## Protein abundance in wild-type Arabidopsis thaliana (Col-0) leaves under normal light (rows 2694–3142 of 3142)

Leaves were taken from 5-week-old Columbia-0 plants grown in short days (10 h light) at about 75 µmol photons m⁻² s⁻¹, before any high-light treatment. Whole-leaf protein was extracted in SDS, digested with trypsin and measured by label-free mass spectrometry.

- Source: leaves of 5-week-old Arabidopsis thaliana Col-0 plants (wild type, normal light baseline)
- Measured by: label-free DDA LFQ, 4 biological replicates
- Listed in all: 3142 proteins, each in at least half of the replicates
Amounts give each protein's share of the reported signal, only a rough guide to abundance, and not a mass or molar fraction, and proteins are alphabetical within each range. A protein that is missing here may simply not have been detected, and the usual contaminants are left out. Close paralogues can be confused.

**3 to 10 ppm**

| gene | protein name |
| --- | --- |
| AAO | L-ascorbate oxidase |
| ABC1K3 | Protein ACTIVITY OF BC1 COMPLEX KINASE 3, chloroplastic |
| AK1 | Aspartokinase 1, chloroplastic |
| APS4 | ATP sulfurylase 4, chloroplastic |
| ARC6 | Protein ACCUMULATION AND REPLICATION OF CHLOROPLASTS 6, chloroplastic |
| ASN3 | Asparagine synthetase [glutamine-hydrolyzing] 3 |
| At1g03350 | BSD domain-containing protein |
| At1g06550 | 3-hydroxyisobutyryl-CoA hydrolase-like protein 5 |
| At1g06760 | Histone H1.1 |
| At1g07990 | Uncharacterized protein At1g07990 |
| At1g16210 | Coiled-coil domain-containing protein |
| At1g16790 | At1g16790 |
| At1g19450 | Sugar transporter ERD6-like 4 |
| At1g20050 | Probable 3-beta-hydroxysteroid-Delta(8),Delta(7)-isomerase |
| At1g24300 | GYF domain-containing protein |
| At1g24610 | (thale cress) hypothetical protein |
| At1g27190 | Probable inactive receptor kinase At1g27190 |
| At1g28350 | Tyrosine--tRNA ligase 2, cytoplasmic |
| At1g30470 | SIT4 phosphatase-associated family protein |
| At1g43190 | Polypyrimidine tract-binding protein homolog 3 |
| At1g64680 | At1g64680 |
| At1g77480 | Aspartic proteinase Asp1 |
| At2g02160 | Zinc finger CCCH domain-containing protein 17 |
| At2g21270 | (thale cress) hypothetical protein |
| At2g28430 | At2g28430/T1B3.5 |
| AT2G35660 |  |
| At2g37540 | NAD(P)-binding Rossmann-fold superfamily protein |
| At2g38610 | KH domain-containing protein At2g38610 |
| At2g39960 | Signal peptidase complex subunit 2 |
| At2g41950 | At2g41950/T6D20.26 |
| At3g01060 | Lysine-tRNA ligase |
| At3g01520 | Universal stress protein A-like protein |
| At3g03100 | Probable NADH dehydrogenase [ubiquinone] 1 alpha subcomplex subunit 12 |
| AT3G05090 |  |
| At3g06770 | Pectin lyase-like superfamily protein |
| At3g07010 | Probable pectate lyase 8 |
| At3g07030 | Alba DNA/RNA-binding protein |
| At3g07170 | AT3G07170 protein |
| At3g07810 | Putative RNA-binding protein |
| At3g09210 | (thale cress) hypothetical protein |
| At3g14920 | Peptide N-acetyl-beta-D-glucosaminyl asparaginase amidase A N-terminal domain-containing protein |
| At3g19010 | Fe2OG dioxygenase domain-containing protein |
| At3g23300 | Probable methyltransferase PMT1 |
| AT3G24160 |  |
| At3g25805 | Transmembrane protein |
| At3g47000 | Glycosyl hydrolase family protein |
| At3g48460 | GDSL esterase/lipase At3g48460 |
| At3g51890 | Clathrin light chain 3 |
| At3g55430 | glucan endo-1,3-beta-D-glucosidase |
| AT3G59820 |  |
| At4g09520 | Uncharacterized protein AT4g09520 |
| AT4G10750 |  |
| At4g12310 | CYP706A5 |
| At4g16180 | Uncharacterized protein |
| At4g18070 | AT4G18070 protein |
| At4g21620 | (thale cress) hypothetical protein |
| At4g24090 | Uncharacterized protein AT4g24090 |
| AT4G29520 |  |
| At4g29680 | Alkaline-phosphatase-like family protein |
| At4g32130 | ER membrane protein complex subunit 7 homolog |
| At4g32930 | Uncharacterized protein |
| At4g35360 | Pantothenate kinase |
| At4g38550 | Phospholipase-like protein (PEARLI 4) family protein |
| At5g01010 | Uncharacterized protein At5g01010 |
| At5g04420 | Acyl-CoA-binding domain-containing protein |
| At5g04885 | Uncharacterized protein At5g04885 |
| AT5G08060 |  |
| At5g08180 | H/ACA ribonucleoprotein complex subunit 2-like protein |
| At5g14790 | TOG domain-containing protein |
| At5g15640 | Mitochondrial substrate carrier family protein |
| At5g19050 | Uncharacterized protein |
| At5g24460 | Uncharacterized protein |
| At5g35180 | ENHANCED DISEASE RESISTANCE protein (DUF1336) |
| At5g49215 | Pectin lyase-like superfamily protein |
| At5g49980 | Transport inhibitor response 1-like protein |
| At5g52420 | DUF7733 domain-containing protein |
| At5g53850 | Probable bifunctional methylthioribulose-1-phosphate dehydratase/enolase-phosphatase E1 |
| At5g57330 | glucose-6-phosphate 1-epimerase |
| At5g57700 | Sialidase domain-containing protein |
| At5g58800 | Probable NAD(P)H dehydrogenase (quinone) FQR1-like 3 |
| At5g61240 | Cf-5 disease resistance protein-like |
| At5g61970 | Signal recognition particle subunit SRP68 |
| At5g63180 | Probable pectate lyase 22 |
| At5g64250 | Uncharacterized protein |
| At5g67630 | RuvB-like helicase |
| BGAL10 | Beta-galactosidase 10 |
| BGAL9 | Beta-galactosidase 9 |
| BRN1 | RNA-binding protein BRN1 |
| BRO1 | Vacuolar-sorting protein BRO1 |
| CAND1 | Cullin-associated NEDD8-dissociated protein 1 |
| CAT1 | Catalase-1 |
| CHR11/CHR17 | ISWI chromatin-remodeling complex ATPase CHR11 |
| CLPB1 | Chaperone protein ClpB1 |
| COG5 | Conserved oligomeric Golgi complex subunit 5 |
| CS26 | S-sulfo-L-cysteine synthase (O-acetyl-L-serine-dependent), chloroplastic |
| CSY2 | Citrate synthase 2, peroxisomal |
| CWINV1 | Beta-fructofuranosidase, insoluble isoenzyme CWINV1 |
| CYP51G1 | Sterol 14-demethylase |
| CYP98A3 | Cytochrome P450 98A3 |
| CYTC-1 | Cytochrome c-1 |
| DAPB3 | Dihydrodipicolinate reductase-like protein CRR1, chloroplastic |
| DHAR2 | Glutathione S-transferase DHAR2 |
| DIR6 | Dirigent protein 6 |
| DJ1E | DJ-1 protein homolog E |
| DSK2A | Ubiquitin domain-containing protein DSK2a |
| DSK2B | Ubiquitin domain-containing protein DSK2b |
| ECHIA | Probable enoyl-CoA hydratase 1, peroxisomal |
| EIF4E1 | Eukaryotic translation initiation factor 4E-1 |
| ERD6 | Sugar transporter ERD6 |
| EXA1 | Protein ESSENTIAL FOR POTEXVIRUS ACCUMULATION 1 |
| EXPB3 | Expansin-B3 |
| FPGS1 | Folylpolyglutamate synthase |
| FREE1 | Protein FREE1 |
| FTSHI2 | Probable inactive ATP-dependent zinc metalloprotease FTSHI 2, chloroplastic |
| G6PD5 | Glucose-6-phosphate 1-dehydrogenase 5, cytoplasmic |
| GAMMA-ADR | AP-1 complex subunit gamma-1 |
| GB210 | Nuclear pore complex protein GP210 |
| GL2 | Homeobox-leucine zipper protein GLABRA 2 |
| GLCNAC1PUT1/GLCNAC1PUT2 | UDP-N-acetylglucosamine diphosphorylase 1 |
| GRF5 | 14-3-3-like protein GF14 upsilon |
| GRF8 | 14-3-3-like protein G-BOX factor 14 kappa |
| GSTU18 | Glutathione S-transferase U18 |
| GTL1 | Trihelix transcription factor GTL1 |
| HXK2 | Hexokinase-2 |
| IDH6 | Isocitrate dehydrogenase [NAD] catalytic subunit 6, mitochondrial |
| IQD31 | Protein IQ-DOMAIN 31 |
| JAL33 | Jacalin-related lectin 33 |
| KEA3 | K(+) efflux antiporter 3, chloroplastic |
| KOC1 | Protein KINASE OF THE OUTER CHLOROPLAST MEMBRANE 1 |
| LCKB2 | Sphingoid long-chain bases kinase 2, mitochondrial |
| LRX3 | Leucine-rich repeat extensin-like protein 3 |
| MAP2B | Methionine aminopeptidase 2B |
| MPK6 | Mitogen-activated protein kinase 6 |
| MRSA2 | Peptide methionine sulfoxide reductase A2 |
| MSBP1 | Membrane steroid-binding protein 1 |
| NOL | Chlorophyll(ide) b reductase NOL, chloroplastic |
| NPF8.3 | Protein NRT1/ PTR FAMILY 8.3 |
| NRPB1 | DNA-directed RNA polymerase II subunit RPB1 |
| NTR1 | Thioredoxin reductase 1, mitochondrial |
| NUDT14 | Nudix hydrolase 14, chloroplastic |
| OSCA1 | Hyperosmolality-gated Ca2+ permeable channel 1.1 |
| PAE1 | Proteasome subunit alpha type-5-A |
| PAI2 | N-(5'-phosphoribosyl)anthranilate isomerase 2, chloroplastic |
| PCC1/CYSTM8 | Cysteine-rich and transmembrane domain-containing protein PCC1 |
| PEX11C | Peroxisomal membrane protein 11C |
| PGIP2 | Polygalacturonase inhibitor 2 |
| PHB6 | Prohibitin-6, mitochondrial |
| PHOS34 | Universal stress protein PHOS34 |
| PHT4;4 | Ascorbate transporter, chloroplastic |
| PME1 | Pectinesterase 1 |
| POT3 | Potassium transporter 3 |
| PPA2 | Soluble inorganic pyrophosphatase 2 |
| PRA1F3/PRA1F4 | PRA1 family protein F3 |
| PRMT11 | Protein arginine N-methyltransferase 1.1 |
| PRMT14 | Probable histone-arginine methyltransferase 1.4 |
| PUB13 | U-box domain-containing protein 13 |
| PUP14 | Purine permease 14 |
| PUP18 | Probable purine permease 18 |
| PVA12 | Vesicle-associated protein 1-2 |
| QS | Quinolinate synthase, chloroplastic |
| RABA1B | Ras-related protein RABA1b |
| RABD2A | Ras-related protein RABD2a |
| RABF2B/RABF2A | Ras-related protein RABF2b |
| RBG3 | Glycine-rich RNA-binding protein 3, mitochondrial |
| RD19C | Probable cysteine protease RD19C |
| RGLG4 | E3 ubiquitin-protein ligase RGLG4 |
| RGP5 | Probable UDP-arabinopyranose mutase 5 |
| RH21 | DEAD-box ATP-dependent RNA helicase 21 |
| RH50 | DEAD-box ATP-dependent RNA helicase 50 |
| RH53 | DEAD-box ATP-dependent RNA helicase 53, mitochondrial |
| RH8 | DEAD-box ATP-dependent RNA helicase 8 |
| RKL1 | Probable inactive receptor kinase At1g48480 |
| RPH1 | Protein RESISTANCE TO PHYTOPHTHORA 1, chloroplastic |
| RPI4 | Probable ribose-5-phosphate isomerase 4, chloroplastic |
| RPL36B | Large ribosomal subunit protein eL36y |
| RPL7D | Large ribosomal subunit protein uL30w |
| RPP13L4 | Disease resistance RPP13-like protein 4 |
| RPS17D | Small ribosomal subunit protein eS17w |
| RPS29A | Small ribosomal subunit protein uS14z/uS14y/uS14x |
| SEC23B | Protein transport protein SEC23 B |
| SEC24B | Protein transport protein SEC24 B |
| SGR2 | Phospholipase SGR2 |
| SGT1B | Protein SGT1 homolog B |
| SMC1 | Structural maintenance of chromosomes protein 1 |
| SMD3B/SMD3A/At1g20600 | Small nuclear ribonucleoprotein SmD3b |
| SMT3 | 24-methylenesterol C-methyltransferase 3 |
| SRP-54C | Signal recognition particle subunit SRP54 3 |
| SUMO1 | Small ubiquitin-related modifier 1 |
| TERC | Thylakoid membrane protein TERC, chloroplastic |
| TIF3D1 | Eukaryotic translation initiation factor 3 subunit D |
| TMN3 | Transmembrane 9 superfamily member 3 |
| TMN7 | Transmembrane 9 superfamily member 7 |
| TOL2 | TOM1-like protein 2 |
| TSA1 | TSK-associating protein 1 |
| UCRY | Cytochrome b-c1 complex subunit 10, mitochondrial |
| UGT73B1 | UDP-glycosyltransferase 73B1 |
| UPL2 | E3 ubiquitin-protein ligase UPL2 |
| VPS52 | Vacuolar protein sorting-associated protein 52 A |
| VTE4 | Tocopherol O-methyltransferase, chloroplastic |
| VTE6 | Protein VTE6, chloroplastic |
| WEB1 | Protein WEAK CHLOROPLAST MOVEMENT UNDER BLUE LIGHT 1 |

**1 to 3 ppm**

| gene | description |
| --- | --- |
| 4CLL9 | 4-coumarate--CoA ligase-like 9 |
| ABCG12/ABCG15 | ABC transporter G family member 12 |
| ACBP6 | Acyl-CoA-binding domain-containing protein 6 |
| ADF2 | Actin-depolymerizing factor 2 |
| ADS3 | Palmitoyl-monogalactosyldiacylglycerol delta-7 desaturase, chloroplastic |
| AGD12 | ADP-ribosylation factor GTPase-activating protein AGD12 |
| AIG2A | Protein AIG2 A |
| AKR4C10 | Aldo-keto reductase family 4 member C10 |
| AL3 | PHD finger protein ALFIN-LIKE 3 |
| ALDH3H1 | Aldehyde dehydrogenase family 3 member H1 |
| ALY3 | THO complex subunit 4C |
| ARID3 | AT-rich interactive domain-containing protein 3 |
| At1g04190 | TPR3 |
| At1g08160 | Uncharacterized protein At1g08160 |
| At1g11360 | UspA domain-containing protein |
| At1g15060 | Alpha/beta hydrolase family protein |
| At1g21770 | Acyl-CoA N-acyltransferases (NAT) superfamily protein |
| At1g33811 | GDSL esterase/lipase At1g33811 |
| At1g61900 | Uncharacterized GPI-anchored protein At1g61900 |
| At1g65220 | W2 domain-containing protein |
| AT1G65540 |  |
| At1g66530 | Arginine--tRNA ligase, cytoplasmic |
| At1g67360 | REF/SRPP-like protein At1g67360 |
| AT1G71920 |  |
| At1g79720 | (thale cress) hypothetical protein |
| At2g01630 | Glucan endo-1,3-beta-glucosidase 3 |
| At2g03980 | GDSL esterase/lipase At2g03980 |
| At2g18990 | Thioredoxin domain-containing protein 9 homolog |
| At2g20020 | CRS2-associated factor 1, chloroplastic |
| At2g20280 | Zinc finger CCCH domain-containing protein 21 |
| At2g25280 | Protein MEMO1 |
| At2g26210 | Uncharacterized protein At2g26210 |
| At2g32640 | Uncharacterized protein At2g32640 |
| At2g33220/MEE4 | NADH dehydrogenase [ubiquinone] 1 alpha subcomplex subunit 13-B |
| At2g36835 | (thale cress) hypothetical protein |
| At2g38770 | Uncharacterized protein At2g38770 |
| At2g40800 | (thale cress) hypothetical protein |
| At2g42710 | Uncharacterized protein At2g42710 |
| At2g47640 | Small nuclear ribonucleoprotein Sm D2 |
| At2g47970 | NPL4-like protein 2 |
| At3g04760 | Pentatricopeptide repeat-containing protein At3g04760, chloroplastic |
| AT3G05000 |  |
| At3g07300 | Translation initiation factor eIF2B subunit beta |
| At3g09050 | 8-amino-7-oxononanoate synthase |
| At3g15260 | Probable protein phosphatase 2C 39 |
| At3g16220 | Uncharacterized protein At3g16220 |
| At3g16850 | Pectin lyase-like superfamily protein |
| At3g17770 | At3g17770 |
| At3g17800 | UV-B-induced protein At3g17800, chloroplastic |
| At3g18430 | Calcineurin b subunit (Protein phosphatase 2b regulatory subunit)-like protein |
| At3g22520 | DUF7081 domain-containing protein |
| At3g23530 | AT3g23510/MEE5_5 |
| At3g27180 | At3g27180 |
| At3g45770 | Enoyl-[acyl-carrier-protein] reductase, mitochondrial |
| At3g46220 | E3 UFM1-protein ligase 1 homolog |
| At3g49140 | Uncharacterized protein At3g49140 |
| At3g51050 | FG-GAP repeat-containing protein |
| At3g54440 | beta-galactosidase |
| At3g61080 | Protein-ribulosamine 3-kinase, chloroplastic |
| At3g62310 | Probable pre-mRNA-splicing factor ATP-dependent RNA helicase DEAH2 |
| At3g62370 | AT3G62370 protein |
| At4g01897 | At4g01897 |
| At4g10360 | AT4G10360 protein |
| At4g11860 | Uncharacterized protein AT4g11860 |
| At4g13720 | Inosine triphosphate pyrophosphatase |
| AT4G17720 |  |
| AT4G20760 |  |
| At4g24930 | Thylakoid lumenal 17.9 kDa protein, chloroplastic |
| At4g27130/At1g54290 | Protein translation factor SUI1 homolog 1 |
| At4g27450 | (thale cress) hypothetical protein |
| At4g35850 | Pentatricopeptide repeat-containing protein At4g35850, mitochondrial |
| At4g37210 | Tetratricopeptide SHNi-TPR domain-containing protein |
| At4g37550 | Acetamidase/Formamidase family protein |
| AT5G08580 |  |
| At5g10730 | NAD(P)-binding domain-containing protein |
| At5g11810 | Uncharacterized protein |
| At5g16730 | WEB family protein At5g16730, chloroplastic |
| At5g18400 | Anamorsin homolog |
| At5g19850 | AB hydrolase-1 domain-containing protein |
| At5g23920 | DUF7733 domain-containing protein |
| AT5G35430 |  |
| At5g38640 | Translation initiation factor eIF2B subunit delta |
| At5g38990/At5g39000 | Probable receptor-like protein kinase At5g38990 |
| At5g42220 | AT5g42220/K5J14_2 |
| At5g48020 | 2-oxoglutarate (2OG) and Fe(II)-dependent oxygenase superfamily protein |
| At5g57345 | Uncharacterized protein At5g57345 |
| AT5G57960 |  |
| At5g66090 | Cell wall integrity/stress response component |
| ATR2 | NADPH--cytochrome P450 reductase 2 |
| B'GAMMA | Serine/threonine protein phosphatase 2A 59 kDa regulatory subunit B' gamma isoform |
| BAG4 | BAG family molecular chaperone regulator 4 |
| BHP | Serine/threonine-protein kinase 12 |
| CASP | Protein CASP |
| CCB2 | Protein COFACTOR ASSEMBLY OF COMPLEX C SUBUNIT B CCB2, chloroplastic |
| CIP7 | COP1-interacting protein 7 |
| CLASP | CLIP-associated protein |
| CML20 | Probable calcium-binding protein CML20 |
| COG0212 | 5-formyltetrahydrofolate cyclo-ligase-like protein COG0212 |
| COX5B-1 | Cytochrome c oxidase subunit 5b-1, mitochondrial |
| CRY1 | Cryptochrome-1 |
| CSN1 | COP9 signalosome complex subunit 1 |
| CSN5A | COP9 signalosome complex subunit 5a |
| CSN6A/CSN6B | COP9 signalosome complex subunit 6a |
| CYP76C1 | Cytochrome P450 76C1 |
| CYTB5-C | Cytochrome B5 isoform C |
| D14 | Strigolactone esterase D14 |
| DIT2-2 | Dicarboxylate transporter 2.2, chloroplastic |
| DRP3B | Dynamin-related protein 3B |
| ECR1 | NEDD8-activating enzyme E1 catalytic subunit |
| EDS1 | Protein EDS1 |
| EMB2731 | ER membrane protein complex subunit 8/9 homolog |
| ENO1 | Enolase 1, chloroplastic |
| ERD3 | Probable methyltransferase PMT21 |
| F3H | Naringenin,2-oxoglutarate 3-dioxygenase |
| FAD-OXR | Berberine bridge enzyme-like 22 |
| FHY1 | Flavin mononucleotide hydrolase 1, chloroplatic |
| FLA10 | Fasciclin-like arabinogalactan protein 10 |
| FLA16 | Fasciclin-like arabinogalactan protein 16 |
| GASA4 | Gibberellin-regulated protein 4 |
| GC5 | Golgin candidate 5 |
| GGCT2;3 | Gamma-glutamylcyclotransferase 2-3 |
| GLU2 | Ferredoxin-dependent glutamate synthase 2, chloroplastic |
| GNAT7 | GCN5-related N-acetyltransferase 7, chloroplastic |
| GSTF6 | Glutathione S-transferase F6 |
| GSTU16 | Glutathione S-transferase U16 |
| HDA19 | Histone deacetylase 19 |
| IBR3 | Probable acyl-CoA dehydrogenase IBR3 |
| IDD5 | Protein indeterminate-domain 5, chloroplastic |
| ILL1/ILL2 | IAA-amino acid hydrolase ILR1-like 1 |
| IQD29 | Protein IQ-DOMAIN 29 |
| ISA2 | Isoamylase 2, chloroplastic |
| KAI2 | Probable esterase KAI2 |
| KAT1 | 3-ketoacyl-CoA thiolase 1, peroxisomal |
| KCS14/HIC | Probable 3-ketoacyl-CoA synthase 14 |
| KCS19 | 3-ketoacyl-CoA synthase 19 |
| KDSA1 | 2-dehydro-3-deoxyphosphooctonate aldolase 1 |
| LPAT2 | 1-acyl-sn-glycerol-3-phosphate acyltransferase 2 |
| LTPG1 | Non-specific lipid transfer protein GPI-anchored 1 |
| MDH2 | Malate dehydrogenase 2, cytoplasmic |
| MOS11 | Protein MODIFIER OF SNC1 11 |
| MS3 | 5-methyltetrahydropteroyltriglutamate--homocysteine methyltransferase 3, chloroplastic |
| NADP-ME4 | NADP-dependent malic enzyme 4, chloroplastic |
| NAI2 | TSA1-like protein |
| NDB1 | External alternative NAD(P)H-ubiquinone oxidoreductase B1, mitochondrial |
| NOP5-1 | Probable nucleolar protein 5-1 |
| NUA | Nuclear-pore anchor |
| NUDT26 | Nudix hydrolase 26, chloroplastic |
| NUP155 | Nuclear pore complex protein NUP155 |
| NUP98A | Nuclear pore complex protein NUP98A |
| OTU2 | OVARIAN TUMOR DOMAIN-containing deubiquitinating enzyme 2 |
| PAE12 | Pectin acetylesterase 12 |
| PAHX | Phytanoyl-CoA dioxygenase |
| PAL3 | Phenylalanine ammonia-lyase 3 |
| PAS1 | Peptidyl-prolyl cis-trans isomerase PASTICCINO1 |
| PER17 | Peroxidase 17 |
| PFK7/PFK3 | ATP-dependent 6-phosphofructokinase 7 |
| PGLP2 | Phosphoglycolate phosphatase 2 |
| PGPS1 | CDP-diacylglycerol--glycerol-3-phosphate 3-phosphatidyltransferase 1, chloroplastic/mitochondrial |
| PME18 | Pectinesterase/pectinesterase inhibitor 18 |
| PME35 | Probable pectinesterase/pectinesterase inhibitor 35 |
| PNM1 | Small ribosomal subunit protein mL104 (rPPR9) |
| PNSB3 | Photosynthetic NDH subunit of subcomplex B 3, chloroplastic |
| PRS5 | Ribose-phosphate pyrophosphokinase 5, chloroplastic |
| PSA2 | Protein PHOTOSYSTEM I ASSEMBLY 2, chloroplastic |
| PTP1 | Protein-tyrosine-phosphatase PTP1 |
| PVA11 | Vesicle-associated protein 1-1 |
| PYR4 | Dihydroorotase, mitochondrial |
| RABA1C | Ras-related protein RABA1c |
| RABA2C | Ras-related protein RABA2c |
| RABA4A | Ras-related protein RABA4a |
| RABA4B/RABA4D | Ras-related protein RABA4b |
| RABG3D | Ras-related protein RABG3d |
| RBM25 | RNA-binding motif protein 25 |
| RER6 | Protein RETICULATA-RELATED 6, chloroplastic |
| RHM2 | Trifunctional UDP-glucose 4,6-dehydratase/UDP-4-keto-6-deoxy-D-glucose 3,5-epimerase/UDP-4-keto-L-rhamnose-reductase RHM2 |
| RNP1 | Heterogeneous nuclear ribonucleoprotein 1 |
| RPI2 | Probable ribose-5-phosphate isomerase 2 |
| RPN2B | 26S proteasome non-ATPase regulatory subunit 1 homolog B |
| RPN3B | 26S proteasome non-ATPase regulatory subunit 3 homolog B |
| RPP8L4 | Probable disease resistance RPP8-like protein 4 |
| RPS17C | Small ribosomal subunit protein eS17x |
| SBT1.3 | Subtilisin-like protease SBT1.3 |
| SCL30A | Serine/arginine-rich SC35-like splicing factor SCL30A |
| SEC10a | Exocyst complex component SEC10a |
| SEC3A/SEC3B | Exocyst complex component SEC3A |
| SEC6 | Exocyst complex component SEC6 |
| SEC8 | Exocyst complex component SEC8 |
| SGT1A | Protein SGT1 homolog A |
| SKP1A | SKP1-like protein 1A |
| SLP1 | Shewanella-like protein phosphatase 1 |
| SPR1 | Protein SPIRAL1 |
| SQE3 | Squalene epoxidase 3 |
| STKL1 | Transcription factor STKL1 |
| STP13 | Sugar transport protein 13 |
| SUS1 | Sucrose synthase 1 |
| SYP122 | Syntaxin-122 |
| TATB | Sec-independent protein translocase protein TATB, chloroplastic |
| TFCA | Tubulin-folding cofactor A |
| TMK4 | Receptor-like kinase TMK4 |
| TPS5 | Alpha,alpha-trehalose-phosphate synthase [UDP-forming] 5 |
| TPS8 | Probable alpha,alpha-trehalose-phosphate synthase [UDP-forming] 8 |
| TYRAAT2/TYRAAT1 | Arogenate dehydrogenase 2, chloroplastic |
| UBA2C | UBP1-associated protein 2C |
| UGT72B3 | UDP-glycosyltransferase 72B3 |
| UGT76C2 | UDP-glycosyltransferase 76C2 |
| UGT79B2 | UDP-glycosyltransferase 79B2 |
| UGT85A2 | UDP-glycosyltransferase 85A2 |
| VHA-G1 | V-type proton ATPase subunit G1 |
| VSP1 | Vegetative storage protein 1 |
| WAK1 | Wall-associated receptor kinase 1 |
| XTH32 | Probable xyloglucan endotransglucosylase/hydrolase protein 32 |
| XTH9 | Xyloglucan endotransglucosylase/hydrolase protein 9 |
| ZIP11 | Zinc transporter 11 |

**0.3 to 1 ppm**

| gene | protein |
| --- | --- |
| AGAL2 | Alpha-galactosidase 2 |
| ARP7 | Actin-related protein 7 |
| At1g09490 | NAD-dependent epimerase/dehydratase domain-containing protein |
| At1g31850 | Probable methyltransferase PMT20 |
| At1g64355 | 1-acyl-sn-glycerol-3-phosphate acyltransferase |
| At1g64430 | AT1G64430 protein |
| At1g69510 | cAMP-regulated phosphoprotein 19-related protein |
| At2g20960 | PEARLI 4 protein |
| At3g07680 | Transmembrane emp24 domain-containing protein p24beta2 |
| At3g14620 | Putative cytochrome P450 |
| AT3G23640 |  |
| At3g26560 | Probable pre-mRNA-splicing factor ATP-dependent RNA helicase DEAH5 |
| At4g12770/AUXI1 | Auxilin-related protein 2 |
| At5g08100 | Isoaspartyl peptidase/L-asparaginase 1 |
| At5g11580 | Regulator of chromosome condensation (RCC1) family protein |
| At5g25040 | Probable folate-biopterin transporter 5 |
| At5g28740 | Uncharacterized protein |
| AT5G63040 |  |
| BG2 | Glucan endo-1,3-beta-glucosidase, acidic isoform |
| CLPS3 | Protein CLP1 homolog |
| CLSC5 | Probable methyltransferase At1g29790 |
| COG4 | Conserved oligomeric Golgi complex subunit 4 |
| CYTB5-B | Cytochrome b5 isoform B |
| ERDJ2B | DnaJ protein ERDJ2B |
| EXO84B | Exocyst complex component EXO84B |
| HSP70-2/HSP70-18 | Heat shock 70 kDa protein 2 |
| HSP90-3 | Heat shock protein 90-3 |
| RABA1D | Ras-related protein RABA1d |
| RABE1A | Ras-related protein RABE1a |
| SRP19 | Signal recognition particle 19 kDa protein |
| SUC2 | Sucrose transport protein SUC2 |
| SUMO2 | Small ubiquitin-related modifier 2 |
| TPR2 | Topless-related protein 2 |
| UBA2 | Ubiquitin-activating enzyme E1 2 |
| UCH3 | Ubiquitin carboxyl-terminal hydrolase 3 |